# Gallus gallus IGSF3 – Uncharacterized protein

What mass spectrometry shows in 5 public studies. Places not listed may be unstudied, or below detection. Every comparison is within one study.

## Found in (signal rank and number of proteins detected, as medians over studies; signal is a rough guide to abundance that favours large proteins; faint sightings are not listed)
* brain [rank 900 of 6300 (1 study)]
* bursa of Fabricius (Gallus gallus with Reticuloendotheliosis virus) [rank 1200 of 5600 (1 study)]
* midbrain [rank 2300 of 5800 (1 study)]
* chondrogenic micromass culture [rank 3500 of 5900 (1 study)]

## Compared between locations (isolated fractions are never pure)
* Gallus gallus embryo cells; migrasomes (collagen) vs cell body: 3.5× higher (n=3)